== Chlamydomonas reinhardtii CHLRE_08g372800v5 (Splicing factor 3B subunit 3) ==

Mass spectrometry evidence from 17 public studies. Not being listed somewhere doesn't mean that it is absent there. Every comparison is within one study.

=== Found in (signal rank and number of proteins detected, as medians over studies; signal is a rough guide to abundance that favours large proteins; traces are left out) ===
- cultured cells	#1200 of 2700 (15 studies, middle half 860 to 1600)

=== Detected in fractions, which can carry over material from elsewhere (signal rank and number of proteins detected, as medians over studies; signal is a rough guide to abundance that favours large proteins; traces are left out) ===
- cultured cells, nucleus	#86 of 460 (1 study)
- cultured cells, membranes	#460 of 1800 (1 study)

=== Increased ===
- Chlamydomonas reinhardtii CC-4349 cells grown photoautotrophically; very low CO2 (24 h) vs high CO2, in wild type: 2.1x (n=6)